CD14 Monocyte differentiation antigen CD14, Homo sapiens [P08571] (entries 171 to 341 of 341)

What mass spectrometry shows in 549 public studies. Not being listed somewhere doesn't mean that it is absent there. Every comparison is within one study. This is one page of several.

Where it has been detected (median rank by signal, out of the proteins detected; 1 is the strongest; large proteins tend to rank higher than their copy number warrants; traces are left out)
muscle-tendon tissue: no. 2000 of 3000 (1 study)
tumor: no. 2800 of 6200 (1 study)
glioblastoma tumor: no. 2000 of 3100 (1 study)
cerebral cortex: no. 2800 of 6100 (2 studies, 2100 to 3500)
placental villi (Homo sapiens with Zika virus): no. 2100 of 3200 (1 study)
pancreatic islets: no. 3100 of 6900 (1 study)
valve interstitial cells: no. 3300 of 7600 (1 study)
sperm: no. 2400 of 4000 (5 studies, 950 to 4000)
occipital cortex: no. 2400 of 3800 (1 study)
MCF10A cells: no. 3400 of 7200 (3 studies, 2900 to 5000)
pericytes: no. 3200 of 6500 (1 study)
acute myeloid leukemia cells: no. 2600 of 4300 (1 study)
exocrine pancreas: no. 3300 of 6700 (1 study)
liver spheroids: no. 3100 of 5900 (1 study)
vertebra bone marrow: no. 3000 of 5400 (1 study)
SiHa cells (Homo sapiens with Human papillomavirus type 16): no. 2600 of 3900 (1 study)
granulosa cells: no. 3100 of 5700 (1 study)
cervical squamous cell carcinoma cells: no. 3300 of 6300 (1 study)
MDA-MB-231 cells: no. 3400 of 6400 (3 studies, 1900 to 4200)
Burkitt lymphoma tumor: no. 2900 of 4900 (1 study)
CA1 region of hippocampus: no. 3100 of 5300 (1 study)
A549 cells: no. 3700 of 7400 (3 studies, 1700 to 5100)
colorectal adenoma: no. 3400 of 6300 (2 studies)
medulloblastoma tumor: no. 3900 of 8300 (1 study)
naive T cells: no. 3300 of 5400 (1 study)
pelvis bone marrow: no. 3400 of 5500 (1 study)
dermal fibroblasts: no. 3400 of 5700 (1 study)
MIA PaCa-2 cells: no. 3800 of 7000 (1 study)
iPSC-derived endothelial cells: no. 3800 of 6700 (1 study)
pancreas: no. 3700 of 6300 (2 studies, 3100 to 4300)
kidney tubules: no. 3300 of 5000 (1 study)
hippocampus: no. 3400 of 5000 (2 studies, 3200 to 3600)
white matter: no. 3500 of 5200 (2 studies, 2400 to 4600)
patient-derived tumoroids: no. 4000 of 6600 (1 study)
colon goblet cells: no. 4100 of 6800 (1 study)
cultured breast cell line: no. 4200 of 6900 (1 study)
DKFZ-BT40 cells: no. 3800 of 5600 (1 study)
bone marrow plasma cells: no. 4100 of 5900 (1 study)
PSN1 cells: no. 5500 of 8900 (1 study)
HMC3 cells: no. 5500 of 8200 (1 study)
prefrontal cortex: no. 5900 of 8500 (1 study)

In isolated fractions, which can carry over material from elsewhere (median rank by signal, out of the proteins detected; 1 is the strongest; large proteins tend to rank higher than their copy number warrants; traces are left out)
breast milk, milk serum: no. 17 of 200 (1 study)
amniotic fluid, depleted of abundant proteins (Homo sapiens with Human cytomegalovirus): no. 49 of 960 (1 study)
cerebrospinal fluid, extracellular vesicles: no. 61 of 1300 (1 study)
monocytes, cell surface: no. 49 of 500 (1 study)
urine, light chain extract: no. 29 of 160 (1 study)
primary NK cells, extracellular vesicles: no. 95 of 1700 (1 study)
MCF10A cells, extracellular vesicles: no. 86 of 1300 (2 studies, 75 to 96)
cerebrospinal fluid, depleted of abundant proteins: no. 74 of 730 (4 studies, 51 to 140)
milk, extracellular vesicles: no. 41 of 140 (1 study)
cerebrospinal fluid, bead-enriched fraction: no. 100 of 880 (1 study)
ascites, extracellular vesicles: no. 160 of 1600 (2 studies, 150 to 160)
ascites, depleted of abundant proteins: no. 91 of 420 (1 study)
CD14+ monocytes, cell surface: no. 100 of 500 (1 study)
urine, extracellular vesicles: no. 130 of 800 (9 studies, middle half 56 to 180)
blood plasma, depleted of abundant proteins: no. 130 of 800 (20 studies, middle half 110 to 160)
blood plasma, depleted of abundant proteins (Homo sapiens with Salmonella enterica): no. 90 of 350 (1 study)
salivary pellicle, 3-min pellicle: no. 110 of 440 (1 study)
amniotic fluid, extracellular vesicles: no. 300 of 3400 (3 studies, 250 to 490)
blood, depleted of abundant proteins: no. 170 of 1100 (1 study)
blood serum, depleted of abundant proteins: no. 160 of 870 (7 studies, 120 to 170)
circulating angiogenic cells, culture medium: no. 200 of 1100 (1 study)
kidney machine perfusate, depleted of abundant proteins: no. 160 of 600 (1 study)
pancreatic cancer cell lines, cell surface: no. 400 of 3600 (1 study)
aqueous humor, depleted of abundant proteins: no. 160 of 530 (1 study)
spinal microtissues, culture medium: no. 210 of 830 (1 study)
MDA-MB-468 cells, culture medium: no. 360 of 2400 (1 study)
appendix, lysosome-enriched fraction: no. 370 of 2100 (1 study)
bronchoalveolar lavage fluid, depleted of abundant proteins: no. 290 of 1200 (2 studies, 180 to 400)
aortic valve, extracellular vesicles: no. 250 of 900 (1 study)
nasal epithelial cells, mucus: no. 550 of 4000 (1 study)
THP-1 macrophages, culture medium: no. 310 of 1200 (1 study)
carotid atherosclerotic plaque, extracellular vesicles: no. 290 of 980 (2 studies, 260 to 310)
liver, microsomes: no. 670 of 3800 (1 study)
lung, extracellular vesicles: no. 470 of 1800 (1 study)
3D bone model, culture medium: no. 540 of 2300 (1 study)
colorectal cancer organoids, culture medium: no. 690 of 3700 (1 study)
bronchial epithelial cells, mucus: no. 880 of 4000 (1 study)
liver, low-speed pellet: no. 930 of 3600 (1 study)

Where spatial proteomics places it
plasma membrane: THP-1 cells

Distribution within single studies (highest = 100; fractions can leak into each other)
thyroid cancer cells 100, upper aerodigestive tract cancer cell lines 84, urinary tract cancer cells 38, pancreas cancer cell lines 35, down to prostate cancer cell lines 11
HCC70 cells 100, HCC1187 cells 41, HCC1937 cells 23, BT-549 cells 15, down to MCF7 cells 12
SUM149PT cells 100, MDA-MB-157 cells 75, HCC1143 cells 46, HCC38 cells 45, down to MCF7 cells 22
HCC2157 cells 100, MDA-MB-468 cells 65, HCC1937 cells 34, HCC1599 cells 17, down to SUM185PE cells 11
Kupffer cells 100, hepatocytes 15, hepatic stellate cells 6
TT cells 100, COR-L24 cells 1
stromal vascular fraction 100, white adipose tissue 82, adipocytes 44
NCI-H1437 cells culture medium 100, NCI-H1975 cells culture medium 6, NCI-H23 cells culture medium 2
CaOV3 cells 100

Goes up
human acute myeloid leukaemia cells; TGS1 knockdown vs control shRNA: 3.7x (n=3)
human ASC/TERT1 adipose-derived mesenchymal stem cells carrying an empty vector; osteogenic induction for 14 days vs growth medium (day 0), mock control cells: quantified only in mock day 14 (n=3)
Top14 abundant-protein-depleted blood plasma from adult humans; COVID-19 pneumonia vs healthy donors: 2.3x (n=10)
extracellular vesicles isolated from human blood plasma; severe vs mild COVID-19: 2.5x (n=8)
low molecular weight protein fraction of human serum; gastric carcinoma after surgery vs healthy controls: 1.8x (n=13)
serum from mothers in a mother-infant cohort; delivery vs third trimester of pregnancy: 1.6x (n=22)
serum of patients undergoing elective major surgery; first postoperative day vs before surgery: 1.8x (n=20)
blood serum from people; active pulmonary tuberculosis vs healthy controls: 1.7x (n=10)
serum from human adults; ARDS vs healthy controls: 1.9x (n=5)
serum from human adults; ventilator-associated pneumonia vs healthy controls: 2.4x (n=4)
extracellular vesicles from conditioned medium of human bone marrow mesenchymal stromal cells vs extracellular vesicles prepared from unconditioned platelet lysate-supplemented culture medium; active MSC-EV preparations vs platelet lysate EV control: 2.8x (n=3)
engineered cardiac microtissues from human embryonic stem cell-derived cardiomyocytes and fibroblasts; hESC-macrophage engraftment vs no macrophages, day 3: quantified only in Macrophage day 3 (n=7)
cultured human cells; STM METTL3 inhibitor vs DMSO: 1.6x (n=4)
extracellular matrix purified from cultured human dermal fibroblasts with inducible shRNA, treated with sorbitol; doxycycline-induced anti-PRSS35 shRNA vs anti-PRSS35 shRNA without doxycycline (DMSO): 2.5x (n=3)
pan-cytokeratin-positive keratinocytes laser-microdissected from FFPE skin biopsies of people; toxic epidermal necrolysis vs healthy skin: quantified only in TEN (n=5)
esophageal biopsies from humans; Barrett's esophagus vs normal esophagus: 2.8x (n=5)
infrarenal abdominal aorta tissue from human adults; aneurysm tissue without thrombus vs control aorta: 1.9x (n=5)
human iPSC-derived microglia-like cells; 1000 nM PTN vs untreated: 1.8x (n=4)
RIPA-soluble protein fraction of human liver tissue; severe alcohol-related hepatitis vs alcohol-related cirrhosis: 1.5x (n=12)
human MDA-MB-231 breast cancer cells; palbociclib (7 days) vs DMSO, in serum-containing medium: 1.3x (n=2)
serum-free culture medium of human MDA-MB-231 breast cancer cells; palbociclib (7 days) vs DMSO: 1.5x (n=3)
human MEG-01 megakaryoblastic cells; wild-type FLI1 overexpression vs empty vector: quantified only in FLI1 WT (n=4)
WHO grade I meningioma tumour tissue from patients; formalin-fixed paraffin-embedded vs fresh frozen preservation: 1.7x (n=8)
primary human monocyte-derived macrophages differentiated in vitro from blood CD14+ monocytes; M2a (M-CSF, then IL-4 and IL-13) vs M1 (GM-CSF, then LPS and IFN-γ): 61x (n=4)
primary human monocyte-derived macrophages differentiated in vitro from blood CD14+ monocytes; M2c (M-CSF, then IL-10) vs M1 (GM-CSF, then LPS and IFN-γ): 180x (n=4)
monocyte-derived myeloid cells from healthy human blood donors; CAF-induced MDSC vs immature dendritic cells: quantified only in CAF-induced MDSC (n=3)
formalin-fixed paraffin-embedded pancreas tissue from people; pancreatic ductal adenocarcinoma vs normal: 1.8x (n=9)
in vitro differentiated human SGBS adipocytes; rosiglitazone vs DMSO (4 days): 2.5x (n=4)
in vitro differentiated human SGBS adipocytes; 10 µM TBBPA vs DMSO (4 days): 1.6x (n=4)
in vitro differentiated human SGBS adipocytes; 10 µM TBBPS vs DMSO (4 days): 1.8x (n=4)
in vitro differentiated human SGBS adipocytes; 10 µM TCBPS vs DMSO (4 days): 1.7x (n=4); this study has 3 more such comparisons
full-thickness skin biopsies from leg wounds of healthy older adults; 7 days after wounding vs 1 day after wounding: 1.6x (n=14)
human THP-1 monocytic cells; LPS (100 ng/ml, 24 h) vs untreated: 4.6x (n=3)
PMA-differentiated human THP-1 macrophages vs human THP-1 cells; PMA-differentiated M0 macrophages vs undifferentiated THP-1 monocytes: quantified only in M0 (n=3)
urine of people in living kidney transplantation; recipients 4 weeks after transplantation vs donors before transplantation: 1.6x (n=23)
urine of people in living kidney transplantation; recipients 1 year after transplantation vs donors before transplantation: 3.1x (n=4)
tissue-engineered human veins; reconditioning with whole blood vs decellularized: 3.2x (n=15)

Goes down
adrenal gland tissue from children; adrenocortical tumour vs normal adrenal tissue: 2.6x (n=32)
blood plasma of children; MIS-C fully recovered vs MIS-C acute stage: 2x (n=8)
cell surface-enriched proteins from primary human CD14+ monocytes cultured overnight; IFNα2a vs untreated: 2x (n=5)
colon tissue of patients with metastatic colorectal cancer; primary colorectal carcinoma vs normal adjacent mucosa: 5.6x (n=4)
colon tissue from colorectal cancer patients; colorectal cancer tumor vs adjacent normal tissue: 1.6x (n=45)
human HepG2 cells; PRMT6 knockout vs none, both in JMJD5 knockout cells: 2x (n=3)
human HFFF-TERT fibroblasts, cell-surface glycoprotein enrichment; vaccinia virus infection (18 h) vs mock: 2.2x (n=2)
human induced pluripotent stem cells 201B7 vs human dermal fibroblasts HDF1388 in culture; iPSC 201B7 vs parental dermal fibroblasts: quantified only in Fibroblasts (n=3)
conditioned medium of human LX-2 hepatic stellate cell line; TGF-β1 vs untreated: 1.7x (n=4)
monocyte-derived myeloid cells from healthy human blood donors vs monocytes from healthy human blood donors; M1 macrophages vs monocytes: 9.8x (n=3)
monocyte-derived myeloid cells from healthy human blood donors vs monocytes from healthy human blood donors; M2 macrophages vs monocytes: 28x (n=3)
human macrophages cultured on type I collagen; M2a vs M1 polarization, both in 2D culture: 3.1x (n=2)
human macrophages cultured on type I collagen; M2a vs M1 polarization, both in 3D collagen gel: 7.7x (n=2)
human MDA-MB-468 breast cancer cells; CD44 siRNA knockdown vs control: 1.3x (n=3)
human NCI-H1944 lung adenocarcinoma cells; IFN-γ (24 h) vs no IFN-γ, both with negative control siRNA: 1.3x (n=3)
human NCI-H1944 lung adenocarcinoma cells; IFN-γ (48 h) vs no IFN-γ, both with negative control siRNA: 1.4x (n=3)
human NCI-H1944 lung adenocarcinoma cells; IFN-γ (24 h) vs no IFN-γ, both with PTP4A1 siRNA: 1.3x (n=3)
human NCI-H1944 lung adenocarcinoma cells; IFN-γ (48 h) vs no IFN-γ, both with PTP4A1 siRNA: 1.4x (n=3)
human OCI-AML3 acute myeloid leukemia cells with doxycycline-induced sgRNA expression; ALAS1 sgRNA vs scrambled sgRNA, 4 days after doxycycline: 1.5x (n=4)
right ventricular myocardium of human hearts; HFrEF without right ventricular dysfunction vs non-failing donor hearts: 3x (n=10)
right ventricular myocardium of human hearts; HFrEF with right ventricular dysfunction vs non-failing donor hearts: 2.1x (n=10)
formalin-fixed paraffin-embedded soft tissue sarcoma tumours from patients; leiomyosarcoma vs undifferentiated pleomorphic sarcoma: 3.2x (n=10)
formalin-fixed paraffin-embedded soft tissue sarcoma tumours from patients; synovial sarcoma vs undifferentiated pleomorphic sarcoma: 5x (n=8)
sonicate fluid from arthroplasty components removed at revision surgery from people; periprosthetic joint infection vs non-infectious arthroplasty failure: 1.5x (n=24)
PMA-differentiated human THP-1 macrophages; MVA infection (12 h) vs mock-infected (12 h): 4.9x (n=2)
PMA-differentiated human THP-1 macrophages; MVA infection with cytosine arabinoside (12 h) vs mock-infected (12 h): 4.7x (n=2)
serum-free conditioned medium from PMA-differentiated human THP-1 macrophages; M1 polarisation (IFN-γ and LPS) vs unpolarised M0: quantified only in M0 (n=3)
PMA-differentiated human THP-1 macrophages; LPS + IFNγ (48 h) vs PBS control: 4.9x (n=4)
PMA-differentiated human THP-1 macrophages; M2-like polarization (IL-4 + IL-13) vs M0 macrophages: 4.2x (n=3)
urine of adult people; CKD stage 5 vs healthy controls: 2.4x (n=6)
urine of human adults; Crohn's disease vs ulcerative colitis: 2.1x (n=50)

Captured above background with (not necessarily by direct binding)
StcE E447D mucin pull-downs from human K562 leukemia cell lysate vs human K562 leukemia cell lysate; StcE E447D pull-down vs unenriched lysate: 530x (n=3)
anti-mesothelin immunoprecipitates from human NOMO-1 acute myeloid leukemia cells; MSLN immunoprecipitation in wild-type vs MSLN knockout cells: 44x (n=5)

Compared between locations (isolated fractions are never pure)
Homo sapiens; primary adipocytes vs stromal vascular fraction: 2.2x lower (n=7)
Homo sapiens ascites; EV-rich SEC fraction vs bulk protein SEC fraction: 3.3x higher (n=12)
extracellular vesicles isolated by density gradient from postmortem brain tissue of individuals with Alzheimer's disease; density fraction 4 (endo-lysosomal-enriched EVs) vs fraction 1 (plasma membrane-enriched EVs): 1.9x lower (n=8)
extracellular vesicles isolated by density gradient from postmortem brain tissue of individuals with Alzheimer's disease; density fraction 8 vs fraction 1: 3.9x lower (n=5)
archival FFPE triple-negative breast cancer tissue, laser-microdissected cellular neighborhoods; immune-enriched vs tumor-enriched cellular neighborhood: 11x higher (n=4)
cortical brain tissue of healthy adult humans; isolated cerebral vessels vs bulk cortical tissue: 2.3x higher (n=4)
Homo sapiens cerebrospinal fluid; extracellular vesicles vs input CSF: 2.2x higher (n=2, technical repeats)
Homo sapiens; KURAMOCHI vs CAOV3 cells: quantified only in CAOV3 (n=6)
Homo sapiens; liver sinusoidal endothelial cells vs hepatocytes: quantified only in Hepatocytes (n=3)
Homo sapiens; low-density vs normal-density neutrophils, both from G-CSF-treated donors: 11x lower (n=6)
Homo sapiens; stroma vs tumor epithelium: 4x higher (n=15)
Homo sapiens; synovial fluid vs blood plasma: 2.4x higher (n=9)